# XP_023485358.1 (transitional endoplasmic reticulum ATPase), Equus caballus

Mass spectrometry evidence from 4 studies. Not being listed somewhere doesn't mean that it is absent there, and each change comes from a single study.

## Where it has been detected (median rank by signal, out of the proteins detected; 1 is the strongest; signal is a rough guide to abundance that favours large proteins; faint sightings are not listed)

  conceptus: no. 69 of 730 (1 study)
  gluteal muscle: no. 130 of 310 (1 study)

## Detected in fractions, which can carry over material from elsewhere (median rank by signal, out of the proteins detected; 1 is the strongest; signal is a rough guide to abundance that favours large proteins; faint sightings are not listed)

  uterine fluid, extracellular vesicles: no. 83 of 520 (2 studies, 4 to 160)